Large ribosomal subunit protein uL3A (rpl301), Schizosaccharomyces pombe

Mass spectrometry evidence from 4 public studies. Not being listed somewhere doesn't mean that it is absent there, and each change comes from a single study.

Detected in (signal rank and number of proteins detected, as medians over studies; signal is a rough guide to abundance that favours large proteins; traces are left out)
  cultured cells  no. 28 of 2400 (3 studies, 27 to 180)

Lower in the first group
  phosphate-free medium for 8 h vs before starvation [Schizosaccharomyces pombe whole-cell lysates]: 2.1×
  phosphate-free medium for 12 h vs before starvation [Schizosaccharomyces pombe whole-cell lysates]: 3.2×
  phosphate-free medium for 24 h vs before starvation [Schizosaccharomyces pombe whole-cell lysates]: 3.8×